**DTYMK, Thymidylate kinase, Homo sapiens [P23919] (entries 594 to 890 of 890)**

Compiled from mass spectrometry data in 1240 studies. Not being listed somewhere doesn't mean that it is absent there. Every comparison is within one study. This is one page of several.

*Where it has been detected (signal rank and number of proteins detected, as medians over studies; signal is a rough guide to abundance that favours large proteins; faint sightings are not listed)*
* colorectal tumor | #1700 of 4000 (5 studies, 980 to 2400)
* trophectoderm-like cells | #2500 of 8600 (1 study)
* thyroid gland | #1700 of 4100 (2 studies, 1600 to 1900)
* liver spheroids | #2100 of 5900 (1 study)
* thrombus | #1300 of 2300 (1 study)
* kidney | #1600 of 3600 (6 studies, 1000 to 2300)
* organotypic epidermis | #2200 of 6700 (1 study)
* left atrium | #2000 of 5300 (1 study)
* foreskin fibroblasts | #1500 of 3000 (3 studies, 1500 to 1900)
* skin | #1900 of 5000 (4 studies, 1100 to 3100)
* QH cells | #1600 of 3500 (1 study)
* epidermis of skin equivalent | #1700 of 3700 (1 study)
* bronchial epithelial cells (Homo sapiens with Severe acute respiratory syndrome-related coronavirus) | #2000 of 5400 (1 study)
* monocytes (Homo sapiens with Zika virus) | #1500 of 2800 (1 study)
* U1 cells (Homo sapiens with Human immunodeficiency virus 1) | #2200 of 6400 (1 study)
* primary hepatocytes | #2000 of 5400 (2 studies, 1900 to 2200)
* cardiac organoids | #2000 of 5200 (2 studies, 1800 to 2200)
* glioma stem cells | #2400 of 7000 (3 studies, 1100 to 2500)
* bronchial epithelial cells | #1900 of 4600 (2 studies, 1700 to 2100)
* breast | #2300 of 6600 (2 studies, 1700 to 2900)
* neutrophils | #1500 of 2900 (5 studies, 660 to 1500)
* cerebellum | #1700 of 3700 (1 study)
* CD4+CCR6+ T cells | #2000 of 5000 (1 study)
* right atrium | #2100 of 5200 (2 studies, 2000 to 2100)
* monocytes | #1500 of 2900 (4 studies, 750 to 1900)
* H292 cells | #1200 of 1700 (1 study)
* BxPC-3 cells | #1700 of 3300 (3 studies, 1100 to 1700)
* testis | #2200 of 5700 (1 study)
* pancreatic tumor | #2600 of 8200 (2 studies, 2000 to 3300)
* stem cell-derived cardiomyocyte aggregates | #1800 of 4000 (1 study)
* brain | #2200 of 5700 (2 studies, 2000 to 2400)
* cartilage chondrocytes | #1600 of 3100 (1 study)
* brainstem organoids | #1600 of 3000 (1 study)
* cardiac fibroblasts | #1700 of 3200 (2 studies, 1500 to 1800)
* kidney cortex | #2000 of 4600 (2 studies, 1900 to 2100)
* thymus | #1600 of 3100 (1 study)
* HepaRG cells | #1400 of 2200 (3 studies, 1300 to 1500)
* cardiac microtissues | #1600 of 2800 (1 study)
* jejunal mucosa | #2400 of 6400 (1 study)
* cortical organoids | #2100 of 4900 (4 studies, 1900 to 2400)
* iPS cells | #2000 of 4300 (3 studies, 740 to 2300)
* adipose-derived stem cells | #1700 of 3100 (1 study)
* intermediate monocytes | #1900 of 4100 (1 study)
* bone marrow mesenchymal progenitor cells | #1800 of 3500 (1 study)
* myospheres | #1500 of 2500 (1 study)
* colon mucosa | #1900 of 3700 (4 studies, 1600 to 2000)
* kidney organoids | #1900 of 3800 (2 studies, 1000 to 2700)
* articular chondrocytes | #2600 of 7200 (1 study)
* granulosa cells | #1900 of 4000 (4 studies, 1500 to 2300)
* brown adipocytes | #1700 of 3100 (1 study)
* CD34+ bone marrow cells | #2000 of 4100 (1 study)
* macrophages | #1900 of 3900 (1 study)
* RC-K8 cells | #2700 of 7800 (1 study)
* liver | #2100 of 4800 (15 studies, middle half 1400 to 2600)
* diffuse intrinsic pontine glioma cells | #1600 of 2600 (1 study)
* myocardium | #1600 of 2800 (1 study)
* thoracic aorta | #2600 of 6800 (1 study)
* pancreatic neuroendocrine neoplasm | #2600 of 7000 (1 study)
* hepatocytes | #2100 of 4500 (5 studies, 1400 to 2300)
* heart left ventricle | #2300 of 5500 (3 studies, 2200 to 2500)
* HGEK-16 gingival keratinocytes (Homo sapiens with Aggregatibacter actinomycetemcomitans) | #1800 of 3300 (1 study)
* HGEK-16 gingival keratinocytes (Homo sapiens with Aggregatibacter aphrophilus) | #1800 of 3300 (1 study)
* HK-2 cells | #2100 of 4600 (2 studies, 1700 to 2600)
* cultured breast cell line | #2600 of 6900 (1 study)
* induced hepatocytes | #2400 of 5900 (1 study)
* placental villi | #1800 of 3200 (1 study)
* soleus muscle | #2200 of 4700 (2 studies, 1900 to 2400)
* HFE145 cells | #1600 of 2400 (1 study)
* left ventricle | #2300 of 5000 (5 studies, 1900 to 2600)
* NCH82 cells | #1600 of 2600 (1 study)
* synovial membrane | #2700 of 7000 (1 study)
* pancreatic islets | #2500 of 5800 (2 studies, 1500 to 3400)
* B cells | #1700 of 2900 (3 studies, 1000 to 2800)
* Purkinje cells | #1900 of 3400 (1 study)
* HGEK-16 gingival keratinocytes (Homo sapiens with Aggregatibacter aphrophilus with Aggregatibacter actinomycetemcomitans) | #1900 of 3300 (1 study)
* tumor | #2600 of 6200 (1 study)
* OVSAHO cells | #2300 of 5000 (1 study)
* HGEK-16 gingival keratinocytes | #1800 of 3100 (1 study)
* SGBS preadipocytes | #1700 of 2600 (1 study)
* HaCaT cells (Homo sapiens with Human alphaherpesvirus 1) | #2500 of 5800 (1 study)
* anterior lens capsule | #2500 of 5500 (1 study)
* LM3 cells | #2400 of 5300 (1 study)
* amniotic fluid cells | #1700 of 2700 (1 study)
* TIG-3 cells | #2800 of 6700 (1 study)
* craniopharyngioma | #2000 of 3600 (1 study)
* N/TERT-1 keratinocytes | #2800 of 6900 (1 study)
* heart | #2200 of 4300 (2 studies, 2100 to 2400)
* stratum corneum | #2000 of 3500 (1 study)
* high-grade glioma | #2000 of 3500 (2 studies, 1200 to 2800)
* iPSC-derived endothelial cells | #2800 of 6700 (1 study)
* hippocampus | #2400 of 4800 (1 study)
* SCC-25 cells | #2000 of 3300 (1 study)
* hepatocyte spheroids | #2000 of 3100 (1 study)
* monocyte-derived mature dendritic cells (Homo sapiens with Human alphaherpesvirus 2) | #2200 of 3900 (1 study)
* choroid plexus organoids | #2900 of 6300 (1 study)
* interventricular septum | #2700 of 5400 (1 study)
* Patu-T cells | #1900 of 2800 (1 study)
* oral squamous cell carcinoma | #2400 of 4600 (1 study)
* KYSE-270 cells | #3300 of 8300 (1 study)
* mature monocyte-derived dendritic cells (Homo sapiens with human herpesvirus 1) | #2200 of 3800 (1 study)
* pancreatic tumor epithelium | #2100 of 3200 (1 study)
* pleura | #2700 of 5500 (1 study)
* monocyte-derived mature dendritic cells (Homo sapiens with Human alphaherpesvirus 1) | #2300 of 3900 (1 study)
* JJN-3 cells | #3400 of 8400 (1 study)
* skeletal muscle | #2500 of 4700 (3 studies, 1100 to 2700)
* monocyte-derived mature dendritic cells | #2300 of 3900 (1 study)
* frontal lobe | #2000 of 3000 (1 study)
* mature monocyte-derived dendritic cells | #2300 of 3800 (1 study)
* CD3+ T cells | #2200 of 3100 (1 study)
* meninges | #2200 of 3100 (1 study)
* exocrine pancreas | #3000 of 5800 (2 studies, 2800 to 3200)
* CuFi-5 cells | #2400 of 3700 (1 study)
* HEK293A cells | #2600 of 4400 (1 study)
* mature monocyte-derived dendritic cells (Homo sapiens with human herpesvirus 2) | #2500 of 3800 (1 study)
* NCI-H929 cells | #3700 of 8500 (1 study)
* midbrain organoids | #3200 of 6300 (1 study)
* ileum | #2400 of 3500 (1 study)
* metastatic pancreatic ductal adenocarcinoma tumor | #3400 of 7000 (1 study)
* temporal cortex | #3100 of 5300 (1 study)
* substantia nigra | #3100 of 5200 (1 study)
* nasal epithelium ALI culture (Homo sapiens with Severe acute respiratory syndrome coronavirus 2) | #2800 of 4300 (1 study)
* tonsil | #3000 of 5000 (1 study)
* aortic valve | #2600 of 3800 (1 study)
* nasal epithelium ALI culture | #2800 of 4300 (1 study)
* white matter | #3500 of 6900 (1 study)
* endometrium | #2700 of 4000 (1 study)
* frontal cortex | #3400 of 5500 (2 studies, 2900 to 3800)
* prefrontal cortex | #4400 of 8500 (1 study)
* cerebral cortex | #3900 of 5600 (3 studies, 2700 to 4400)
* hippocampal graft (Homo sapiens with Mus musculus) | #4700 of 7600 (1 study)

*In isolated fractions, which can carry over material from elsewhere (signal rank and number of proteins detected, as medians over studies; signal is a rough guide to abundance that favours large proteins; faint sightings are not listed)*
* brain white matter, myelin | #350 of 4600 (1 study)
* IMR-90 cells, soluble fraction | #580 of 7100 (1 study)
* MDA-MB-231 cells, cytosol | #450 of 4200 (1 study)
* IMR-90 cells, insoluble fraction | #600 of 7300 (1 study)
* BEAS-2B cells, cytoplasm | #460 of 3800 (1 study)
* MIA PaCa-2 cells, soluble fraction | #340 of 2000 (1 study)
* umbilical vein endothelial cells, mitochondria (Homo sapiens with Acinetobacter baumannii) | #390 of 2600 (1 study)
* U2OS cells, mitochondria-enriched membranes | #500 of 3900 (1 study)
* MDA-MB-231 cells, membranes | #530 of 4300 (1 study)
* HEK293 cells, soluble fraction | #550 of 4300 (1 study)
* U2OS cells, SDS-insoluble fraction | #270 of 1000 (1 study)
* MOLM-13 cells, mitochondria | #450 of 2100 (1 study)
* 16HBE14o- cells, microvesicles | #610 of 3800 (1 study)
* fibroblasts, cytosol | #790 of 6100 (1 study)
* fibroblasts, cytosol (Homo sapiens with Murine respirovirus) | #840 of 5900 (1 study)
* U2OS cells, mitochondrial membranes | #670 of 3600 (1 study)
* Jurkat cells, extracellular vesicles | #750 of 4600 (1 study)
* T128 cells, cell surface | #620 of 2800 (1 study)
* HEK293 cells, cytosol | #700 of 3500 (1 study)
* NCI-H358 cells in decellularized lung scaffold, extracellular matrix extract (Homo sapiens with Rattus norvegicus) | #650 of 3000 (1 study)
* HEK293F cells, cytoplasm | #910 of 5700 (1 study)
* umbilical vein endothelial cells, mitochondria | #660 of 2900 (1 study)
* PC-3 cells, extracellular vesicles | #790 of 3600 (1 study)
* HEK293T cells, mitochondria | #720 of 2800 (3 studies, 710 to 760)
* SH-SY5Y cells, mitochondria | #770 of 3000 (1 study)
* U2OS cells, nucleus | #810 of 3100 (1 study)
* LAPC-4 cells, extracellular vesicles | #1100 of 5600 (1 study)
* engineered vascular tissue, soluble extract | #1300 of 8100 (1 study)
* HEK293F cells, cytosol | #810 of 2900 (1 study)
* engineered vascular tissue, ECM-enriched extract (guanidine) | #1300 of 7800 (1 study)
* HEK293 cells, mitochondria | #1100 of 5200 (4 studies, 370 to 2100)
* K562 cells, NP-40-soluble fraction | #1200 of 5400 (1 study)
* fibroblasts, mitochondria-enriched membranes | #900 of 3100 (1 study)
* vascular smooth muscle cells, extracellular vesicles | #1000 of 3900 (1 study)
* BLaER1 cells, chromatin | #1200 of 4800 (1 study)
* Huh7 cells, cytoplasm | #1300 of 5700 (1 study)
* foreskin fibroblasts, cytoplasm | #1300 of 5900 (1 study)
* 16HBE14o- cells, microvesicles (Homo sapiens with Mycobacteroides abscessus) | #1200 of 4500 (1 study)
* A549 cells, late endosomes (Homo sapiens with Influenza A virus) | #1800 of 7200 (1 study)
* A549 cells, early endosomes (Homo sapiens with Influenza A virus) | #2100 of 7400 (1 study)

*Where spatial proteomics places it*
* mitochondrion | MRC-5 cells, HFFF2 cells, fibroblasts, liver, HEK293 cells, SGBS adipocytes, iNeurons
* cytosol | U2OS cells, SGBS preadipocytes, A549 cells

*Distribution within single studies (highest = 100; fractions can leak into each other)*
* MM6 cells 100, MM1 cells 96, HEL92.1.7 cells 95, THP-1 cells 95, down to ME-1 cells 26
* SH-4 cells 100, SK-MEL-1 cells 90, RPMI-7951 cells 65, G-361 cells 63, down to A375 cells 27
* COR-L24 cells 100, TT cells 87, SU.86.86 cells 64, KYSE-270 cells 24
* fractions of trophectoderm stem cells: whole 100, extracellular vesicles 81, nanovesicles 43
* RPE1 cells 100, U2OS cells 75, HEK293T cells 33, HCT116 cells 31
* HLF cells 100, SNU-387 cells 93, HLE cells 75, Huh7 cells 72, down to SNU-182 cells 37
* BLM cells 100, SK-MEL-147 cells 82, LPS141 cells 69, MCF7 cells 67, down to K562 cells 41
* HLF cells 100, SNU-387 cells 93, PH5CH-LTm cells 75, HLE cells 75, down to SNU-182 cells 37
* PANC-1 cells 100, PANC-1 and stellate cell co-culture 82, pancreatic stellate cells 4
* PANC-1 cells 100, PANC-1 and stellate cell co-culture 90, pancreatic stellate cells 10
* SK-OV-3 cells 100, KURAMOCHI cells 80, A2780 cells 67, ES-2 cells 66, down to OVSAHO cells 18
* reticulocytes 100, red blood cells 44, bone marrow reticulocytes 34
* fractions of neural stem cells: cytosol 100, whole 87, nucleus 19
* fractions of HEK293T cells: whole 100, SEC61b-positive ER membrane vesicles 52, microsomes 50
* fractions of MDA-MB-231 cells: motile vesicles 100, blebbisomes 59, small extracellular vesicles 23, large extracellular vesicles 18

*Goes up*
* dBET6-resistant vs parental [human A1847 ovarian cancer cells]: 1.8× (n=4)
* thalidomide-degrader-resistant vs parental [human A1847 ovarian cancer cells]: 1.9× (n=4)
* adrenocortical tumour vs normal adrenal tissue [adrenal gland tissue from children]: 1.5× (n=32)
* EBV infection (4 days) vs uninfected [primary B cells isolated from human peripheral blood and cultured]: 1.7× (n=3)
* EBV infection (7 days) vs uninfected [primary B cells isolated from human peripheral blood and cultured]: 1.8× (n=3)
* EBV infection (14 days) vs uninfected [primary B cells isolated from human peripheral blood and cultured]: 1.8× (n=3)
* EBV infection (28 days) vs uninfected [primary B cells isolated from human peripheral blood and cultured]: 1.8× (n=3)
* triple-negative breast tumor vs matched adjacent non-tumor tissue [surgically resected breast tissue from patients with triple-negative breast cancer]: 1.9× (n=9)
* hypoxia (1% O2, 1 week) vs normoxia (21% O2) [human HEK293 wild-type cells]: 1.6× (n=3)
* ATPAF1, ATPAF2 and FMC1 triple knockout vs wild type [mitoplasts from human HEK293 cells]: 1.8× (n=2)
* narciclasine (24 h) vs DMSO [human HMC3 microglial cells]: 1.7× (n=3)
* Torin2 (24 h) vs DMSO [human HMC3 microglial cells]: 1.6× (n=3)
* SARS-CoV infection (48 h) vs mock [human Huh7 hepatoma cells]: 1.3× (n=3)
* JC polyomavirus infection (day 21) vs mock infection [small extracellular vesicles from the supernatant of human iPSC-derived astrocytes]: 2× (n=4)
* JC polyomavirus infection (day 28) vs mock infection [small extracellular vesicles from the supernatant of human iPSC-derived astrocytes]: 2× (n=4)
* hepatocellular carcinoma tumor vs adjacent non-tumor tissue [liver tissue from patients with hepatocellular carcinoma]: 1.8× (n=124)
* lymphocyte-rich hepatocellular carcinoma vs adjacent normal tissue [formalin-fixed paraffin-embedded liver tissue from patients with hepatocellular carcinoma]: 1.5× (n=13)
* hepatocellular carcinoma tumor vs adjacent non-tumorous liver [immune cell-depleted cell pellets (tumor, hepatocyte and stromal cells) from liver tissue of patients with hepatocellular carcinoma]: 1.6× (n=29)
* long-term estrogen-deprived (LTED) vs parental, both serum-starved and unstimulated [human MCF7 breast cancer cells]: 1.5× (n=3)
* long-term estrogen deprivation vs parental regular medium [human MCF7 breast cancer cells]: 1.6× (n=3)
* radioresistant vs parental (radiosensitive) [human MDA-MB-231 triple-negative breast cancer cells]: 1.5× (n=3)
* day 21 neural stem cells vs day 0 iPSCs [3D neural stem cell spheroids derived from human SBAD2 iPSCs by neural induction vs human SBAD2 induced pluripotent stem cells]: 1.5× (n=5)
* pancreatoblastoma vs normal [formalin-fixed paraffin-embedded pancreas tissue from people]: 2.5× (n=9)
* signet ring carcinoma cells vs non-cancerous epithelial cells [laser-microdissected cells from formalin-fixed prostate tissue of a patient with signet ring cell carcinoma]: 2.1× (n=3)
* STAU1 knockdown vs control [human RD embryonal rhabdomyosarcoma cells]: 1.6× (n=3)
* enlarged cells vs contact-inhibited cells, both in palbociclib for 6 days [human RPE1 cells arrested in G1 with palbociclib]: 1.4× (n=3)
* leiomyosarcoma vs undifferentiated pleomorphic sarcoma [formalin-fixed paraffin-embedded soft tissue sarcoma tumours from patients]: 1.8× (n=10)
* periprosthetic joint infection vs non-infectious arthroplasty failure [sonicate fluid from arthroplasty components removed at revision surgery from people]: 2.5× (n=24)
* reconditioning with whole blood vs decellularized [tissue-engineered human veins]: 2.3× (n=15)

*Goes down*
* TYW2 knockout vs wild type [human A375 melanoma cells]: 1.6× (n=6)
* bone marrow (immature) reticulocytes vs circulating reticulocytes [human bone marrow reticulocytes vs human circulating reticulocytes isolated from peripheral blood]: 2.6× (n=4)
* day 120 vs day 0 of differentiation [human cerebral organoids derived from stem cells]: 1.4× (n=4)
* cortical organoids (IDMA medium) vs undifferentiated iPSCs [10-week cortical organoids differentiated from human induced pluripotent stem cells vs human induced pluripotent stem cells (UCLiOO017-A-1 line)]: 1.6× (n=3)
* 30 days of differentiation vs undifferentiated stem cells [human neocortex-derived neuroepithelial stem cell cultures]: 2.3× (n=3)
* 60 days of differentiation vs undifferentiated stem cells [human neocortex-derived neuroepithelial stem cell cultures]: 2.5× (n=3)
* 90 days of differentiation vs undifferentiated stem cells [human neocortex-derived neuroepithelial stem cell cultures]: 2.1× (n=3)
* 120 days of differentiation vs undifferentiated stem cells [human neocortex-derived neuroepithelial stem cell cultures]: 2.7× (n=2)
* Barrett's esophagus vs normal esophagus [esophageal biopsies from humans]: 2.9× (n=5)
* 5 µM FRB56 vs untreated [patient-derived GNS166 glioma stem cells cultured as adherent neural stem cell cultures]: 1.5× (n=4)
* day 12 of hepatogenic differentiation vs day 0 undifferentiated [human induced pluripotent stem cells undergoing hepatogenic differentiation]: 1.9× (n=4)
* day 12 of HC3X differentiation vs day 0 undifferentiated [human induced pluripotent stem cells undergoing hepatogenic differentiation]: 1.8× (n=4)
* day 20 of HC3X differentiation vs day 0 undifferentiated [human induced pluripotent stem cells undergoing hepatogenic differentiation]: 1.5× (n=4)
* MG132 (from 2 h after infection) vs no MG132, in vaccinia virus infection at 12 h [human HFFF-TERT fibroblasts]: 1.4× (n=3)
* ionizing radiation-induced senescence vs proliferating cells [human hTERT RPE-1 retinal pigment epithelial cells]: 3.3× (n=4)
* replicative senescent vs proliferative [NP-40-soluble fraction of human IMR90 lung fibroblasts]: 1.6× (n=4)
* Inflachromene (5 days) vs untreated [proliferative early-passage human IMR90 lung fibroblasts]: 1.5× (n=3)
* induced hepatocytes vs iPSCs, both control [induced hepatocytes differentiated from human iPSCs in culture vs human induced pluripotent stem cells]: 1.9× (n=5)
* Ngn2-induced neurons (18 days) vs hiPSCs [human hiPSC-derived Ngn2-induced neurons vs human hiPSCs]: 1.6× (n=2)
* day 12 vs day 0 of neuronal differentiation [H9 human embryonic stem cells differentiating into induced neurons by NGN2 induction]: 1.3× (n=2)
* day 7 of differentiation vs day 0 iPSCs [human Ff-I01 iPSCs differentiated into hepatocyte-like cells in 2D culture]: 1.7× (n=3)
* day 9 of differentiation vs day 0 iPSCs [human Ff-I01 iPSCs differentiated into hepatocyte-like cells in 2D culture]: 1.8× (n=3)
* day 11 of differentiation vs day 0 iPSCs [human Ff-I01 iPSCs differentiated into hepatocyte-like cells in 2D culture]: 2.1× (n=3)
* day 13 of differentiation vs day 0 iPSCs [human Ff-I01 iPSCs differentiated into hepatocyte-like cells in 2D culture]: 2.1× (n=3); this study has 2 more such comparisons
* apical-out suspension culture vs Matrigel culture, both in differentiation medium for 6 days [human jejunal enteroids derived from adult stem cells]: 8.6× (n=4)
* erdafitinib-resistant vs parental [human JMSU1 bladder cancer cells]: 1.6× (n=3)
* chronic BRAF-inhibitor resistant vs parental, both DMSO-treated [human K029A melanoma cells]: 1.9× (n=3)
* differentiation day 3 (72 h) vs proliferating myoblasts (day -1) [immortalized human KM155C25 skeletal muscle satellite cells]: 1.6× (n=3)
* differentiation day 4 (96 h) vs proliferating myoblasts (day -1) [immortalized human KM155C25 skeletal muscle satellite cells]: 1.7× (n=3)
* bicalutamide-resistant vs parental [human LNCaP prostate cancer cells grown as 3D organoids in matrix]: 2.1× (n=4)
* apalutamide-resistant vs parental [human LNCaP prostate cancer cells grown as 3D organoids in matrix]: 2× (n=4)
* day 15 of differentiation vs day 0, wild type [human LUHMES cells differentiated towards neurons in culture]: 1.5× (n=3)
* M1 macrophages vs monocytes [monocyte-derived myeloid cells from healthy human blood donors vs monocytes from healthy human blood donors]: 2.3× (n=3)
* M2 macrophages vs monocytes [monocyte-derived myeloid cells from healthy human blood donors vs monocytes from healthy human blood donors]: 2.2× (n=3)
* 10 nM crenolanib plus 50 nM HPI-1 vs DMSO control [extracellular vesicles secreted by human MOLM-14 acute myeloid leukemia cells]: 1.4× (n=3)
* day 10 vs day 1 of differentiation, without IGF1 [primary human myotubes differentiated in culture from skeletal muscle myoblasts in serum-free medium]: 2× (n=4)
* day 10 vs day 1 of differentiation, with IGF1 [primary human myotubes differentiated in culture from skeletal muscle myoblasts in serum-free medium]: 2× (n=4)
* differentiation for 10 days vs undifferentiated, wild type [human SH-SY5Y neuroblastoma cells]: 1.8× (n=3)
* 500 nM decitabine vs untreated [human SKOV3-IP1 ovarian cancer cells]: 1.8× (n=3)
* FB23-2 (8 µM, 24 h) vs DMSO [patient-derived SU-DIPGXIII diffuse midline glioma cells]: 2.5× (n=3)
* PMA-differentiated M0 macrophages vs undifferentiated THP-1 monocytes [PMA-differentiated human THP-1 macrophages vs human THP-1 cells]: 1.9× (n=3)
* TNF plus Smac mimetic plus IDN-6556 (7 h) vs untreated [culture supernatant of human U937 cells]: 2.1× (n=4)
* TA shRNA knockdown vs no knockdown, both with doxycycline for 9 days [human WaGa Merkel cell carcinoma cells]: 1.6× (n=3)
* TA shRNA knockdown vs wild type (10 days) [human WaGa Merkel cell carcinoma cells]: 1.6× (n=3)
* aging vs control [human WI-38 fibroblast cells]: 1.8×

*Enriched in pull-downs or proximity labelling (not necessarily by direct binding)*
* MTS-APEX2 labelling pull-down vs negative control [streptavidin pull-downs of biotin-labelled proteins from human HEK293 cells expressing mitochondrial matrix-targeted APEX2]: 7.4× (n=3)
* hydroxylamine-treated (S-palmitoylated protein enrichment) vs no hydroxylamine control [acyl-biotin exchange streptavidin pull-downs from human HEK293 cells]: quantified only in hydroxylamine (n=4)
* Af1521 beads vs empty beads, with wild-type PARP14 expressed [Af1521 macrodomain pull-downs from human HEK293T cells expressing YFP-PARP14 vs empty control-bead pull-downs from human HEK293T cells expressing YFP-PARP14]: quantified only in WT Af1521 (n=5, technical repeats)
* Af1521 beads vs empty beads, with macrodomain 1 mutant PARP14 expressed [Af1521 macrodomain pull-downs from human HEK293T cells expressing YFP-PARP14 vs empty control-bead pull-downs from human HEK293T cells expressing YFP-PARP14]: quantified only in MD1 Af1521 (n=5, technical repeats)
* His-VHHp62 pull-down vs beads without VHHp62 [anti-His magnetic bead pull-downs from lysates of human Huh7 cells]: 3.7× (n=3)
* FOXA1-BioID vs GFP-BioID [streptavidin pull-downs of BioID fusions from human LNCaP cells]: 5.3× (n=3)
* MFN2 pull-down vs IgG control pull-down, in wild-type cells [anti-MFN2 immunoprecipitations from human MShef11 embryonic stem cells vs anti-IgG control immunoprecipitations from human MShef11 embryonic stem cells]: 2.6× (n=3)
* surface-biotinylated capture vs control capture, hypoxia [streptavidin pull-downs from patient-derived glioblastoma culture U3017MG]: 9.5× (n=3)
* endocytosed biotinylated capture vs control capture, hypoxia [streptavidin pull-downs from patient-derived glioblastoma culture U3017MG]: 4.8× (n=3)

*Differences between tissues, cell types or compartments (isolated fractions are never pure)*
* membrane/organelle fraction vs cytosol, resting cells [Homo sapiens CD4+ T cells]: 1.8× higher (n=3)
* isolated cerebral vessels vs bulk cortical tissue [cortical brain tissue of healthy adult humans]: 4.5× higher (n=4)
* nucleus vs cytoplasm in mock-infected cells [Homo sapiens cultured cells]: 5.6× lower (n=4)
* cultured fibroblasts vs cultured keratinocytes [Homo sapiens]: 3× higher (n=5)
* nuclear vs cytoplasmic fraction, mock-infected [Homo sapiens foreskin fibroblasts]: 4.7× lower (n=3)
* nuclear fraction vs cytoplasmic fraction [Homo sapiens HEK293F cells]: 6.4× lower (n=4)
* microsomes vs cell lysate [human HEK293T cells expressing cleavable epitope-tagged REEP5]: 1.7× lower (n=3)
* microsomes vs cell lysate [human HEK293T cells expressing cleavable epitope-tagged SEC61b]: 2.1× lower (n=3)
* HT-29 cells vs iPSCs [Homo sapiens]: 1.5× higher (n=3)
* Huh-7 Lunet hepatoma cells vs HEK293 cells [Homo sapiens]: 1.9× higher (n=4)
* KURAMOCHI vs OVSAHO cells [Homo sapiens]: 4.6× higher (n=6)
* MoVes vs small EVs [extracellular vesicles from human MDA-MB-231 breast cancer cells]: 4.5× higher (n=3)
* monocytes vs CD8+ T cells [Homo sapiens]: 2.3× higher (n=4)
* nucleus vs whole cell input [human neural stem cells]: 3.6× lower (n=4)
* nucleus vs cytosol [human neural stem cells]: 4.5× lower (n=4)
* hSYN1::dTomato+ neurons vs SOX2::EGFP+ progenitors at day 40 [Homo sapiens]: 1.3× lower (n=3)
* hSYN1::dTomato+ neurons vs SOX2::EGFP+ progenitors at day 60 [Homo sapiens]: 1.4× lower (n=3)
* hSYN1::dTomato+ neurons vs SOX2::EGFP+ progenitors at day 90 [Homo sapiens]: 1.5× lower (n=3)
* hSYN1::dTomato+ neurons vs SOX2::EGFP+ progenitors at day 120 [Homo sapiens]: 1.6× lower (n=3)
* ductal organoids vs exocrine tissue [Homo sapiens]: 4.1× higher (n=2)
* SCC-25 cells vs HSC-6 cells [Homo sapiens]: 2.7× lower (n=3)
* small membrane-bound remnants vs cell lysate [human SW620 colorectal cancer cells]: quantified only in SW620 lysate (n=3)
* extruded nanovesicles vs whole cell lysate [Homo sapiens trophectoderm stem cells]: 2.8× lower (n=5)

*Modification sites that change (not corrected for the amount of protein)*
* K169 acetylation (P23919): HDAC3 knockout with catalytically inactive HDAC3 vs wild type [human HAP1 cells]: 1.7× lower (n=3)
* K51 acetylation (P23919): HDAC3 knockout with catalytically inactive HDAC3 vs wild type [human HAP1 cells]: 1.6× lower (n=3)
* K59 acetylation (P23919): HDAC3 knockout with catalytically inactive HDAC3 vs wild type [human HAP1 cells]: 1.9× lower (n=3)
* K86 acetylation (P23919): HDAC3 knockout with catalytically inactive HDAC3 vs wild type [human HAP1 cells]: 1.4× lower (n=3)